Mus musculus Agr2 (Anterior gradient protein 2 homolog)

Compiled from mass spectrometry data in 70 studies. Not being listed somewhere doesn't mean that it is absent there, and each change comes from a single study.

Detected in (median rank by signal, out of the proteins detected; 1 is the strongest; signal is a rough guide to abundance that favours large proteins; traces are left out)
* Paneth cells  no. 2 of 4600 (1 study)
* Paneth cells (Mus musculus with Salmonella enterica)  no. 3 of 4600 (1 study)
* large intestine  no. 5 of 7300 (1 study)
* colon secretory progenitor cells  no. 4 of 1100 (1 study)
* intestinal epithelial cells  no. 12 of 7300 (1 study)
* small intestine epithelium  no. 12 of 4200 (2 studies, 10 to 13)
* proximal colon  no. 18 of 5900 (1 study)
* intestinal crypts  no. 15 of 3800 (2 studies, 4 to 26)
* colon enterocytes  no. 10 of 1500 (1 study)
* prostate  no. 16 of 3100 (2 studies, 12 to 20)
* colon absorptive progenitor cells  no. 12 of 1600 (1 study)
* colon epithelial cells  no. 26 of 5800 (4 studies, 8 to 38)
* lacrimal gland  no. 17 of 1500 (1 study)
* tear fluid  no. 19 of 1300 (2 studies, 15 to 23)
* stomach  no. 47 of 7700 (3 studies, 42 to 71)
* colon  no. 31 of 3300 (12 studies, middle half 19 to 60)
* distal colon  no. 48 of 6000 (1 study)
* colon epithelium (Mus musculus with Citrobacter rodentium)  no. 58 of 6300 (1 study)
* colonic mucus  no. 29 of 1500 (1 study)
* intestinal crypt (Paneth cell-enriched)  no. 26 of 1000 (1 study)
* colon crypt stem cells  no. 35 of 1600 (1 study)
* colon (Mus musculus with Citrobacter rodentium)  no. 62 of 4700 (1 study)
* cecum  no. 59 of 4200 (1 study)
* jejunum  no. 69 of 5400 (3 studies, 14 to 900)
* colon contents  no. 5 of 21 (1 study)
* small intestine  no. 96 of 6000 (2 studies, 45 to 150)
* ileum (Mus musculus with Schistosoma mansoni)  no. 49 of 1100 (1 study)
* ileum  no. 65 of 1600 (3 studies, 48 to 110)
* intestinal organoids  no. 120 of 4600 (3 studies, 82 to 410)
* pancreatic cancer organoids  no. 150 of 5100 (1 study)
* colon tuft cells  no. 62 of 830 (1 study)
* gastric epithelial cells  no. 180 of 4400 (1 study)
* trachea  no. 130 of 1300 (1 study)
* intestinal villus  no. 150 of 1000 (1 study)
* intestine  no. 510 of 6000 (4 studies, 31 to 1800)
* cecal submucosal edema  no. 320 of 2100 (1 study)
* sublingual gland  no. 460 of 3900 (1 study)
* saliva  no. 410 of 2700 (1 study)
* feces (microbial community with Mus musculus)  no. 260 of 750 (1 study)
* sperm  no. 620 of 4200 (1 study)
* intestinal smooth muscle  no. 380 of 960 (1 study)
* submandibular gland  no. 1000 of 3900 (1 study)
* bronchoalveolar lavage fluid  no. 770 of 1900 (2 studies, 340 to 1200)
* alveolar type 2 cells  no. 1300 of 3700 (1 study)
* pancreas  no. 2000 of 7400 (2 studies, 1100 to 3000)
* cecal contents (microbial community with Mus musculus)  no. 1100 of 1800 (1 study)
* skeletal muscle  no. 2000 of 4600 (1 study)
* femur  no. 2700 of 6200 (1 study)
* alveolar macrophages  no. 2200 of 4000 (1 study)
* retina  no. 4100 of 7700 (1 study)
* lung  no. 5000 of 9100 (3 studies, 4300 to 5300)

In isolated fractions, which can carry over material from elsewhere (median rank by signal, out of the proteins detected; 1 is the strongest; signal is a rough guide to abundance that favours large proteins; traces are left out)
* intestinal organoids, mitochondria  no. 130 of 2700 (1 study)

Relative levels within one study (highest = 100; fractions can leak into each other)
* intestinal crypt (Paneth cell-enriched) 100, intestinal villus 24, intestinal smooth muscle 10
* large intestine 100, stomach 24, small intestine 7

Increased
* EpCAM+ colonic epithelial cells sorted from distal colon of C57BL/6 mice; C. rodentium-attached vs non-attached cells, CRM12 infection at 6 dpi: 1.3x (n=3)
* mini-gut organoids grown from mouse Lgr5+ intestinal stem cells in Matrigel; differentiated enterocyte-like state (Wnt inhibition with IWP-2) vs crypt-like state (Wnt stimulation with CHIR99021): 3.2x (n=3)
* culture medium of mini-gut organoids grown from mouse Lgr5+ intestinal stem cells; differentiated enterocyte-like state (Wnt inhibition with IWP-2) vs crypt-like state (Wnt stimulation with CHIR99021): 5.6x (n=2)
* mini-gut organoids grown in Matrigel from mouse Lgr5+ intestinal stem cells; differentiated (Wnt inhibition, IWP-2) vs crypt-like (Wnt stimulation, CHIR99021): 3.2x (n=3)
* mitochondria isolated from liver of adult C3H/HeJ mice; DEN-induced tumor vs saline-treated liver: 6.2x (n=8)
* mitochondria isolated from liver of adult C3H/HeJ mice; DEN-induced tumor vs nontumor tissue of DEN-treated mice: 7x (n=9)

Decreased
* cecum of adult female C57BL/6J mice; germ-free vs conventional microbiota: 2.6x (n=7)
* decellularized extracellular matrix of colon from mice; DSS colitis day 10 vs healthy: 3.9x (n=5)
* isolated colonic epithelial cells of mice; epithelial Dhps deletion vs floxed control, both infected with Citrobacter rodentium: 1.8x (n=3)
* pancreas of mice; cerulein-induced acute pancreatitis vs sham: 2.5x (n=6)
* spleen of C57BL/6J mice; 4 weeks vs 1 week of age: 1.9x (n=10)
* tear fluid of C57BL/6 mice; female vs male, in young mice: 2x (n=9)

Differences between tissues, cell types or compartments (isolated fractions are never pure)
* Salmonella-infected cecal mucosa of adult C57BL/6 mice, laser-capture microdissected, day 3 after infection; FnBPA5-positive vs FnBPA5-negative regions: 14x lower (n=4)
* Mus musculus; secretory progenitors and deep crypt secretory cells vs stem cells: 9.8x higher (n=3)
* Mus musculus; tuft cells vs secretory progenitors and deep crypt secretory cells: 16x lower (n=3)
* Mus musculus; distal vs proximal colon epithelium: 3.5x lower (n=4)
* laser-capture microdissected regions of mouse small intestine; crypt region (Paneth cell-enriched) vs villi: 4x higher (n=3)
* laser-capture microdissected regions of mouse small intestine; crypt region (Paneth cell-enriched) vs smooth muscle: 10x higher (n=3)
* Mus musculus; Lgr5-high cells vs Lgr5-low cells: 1.9x lower (n=12)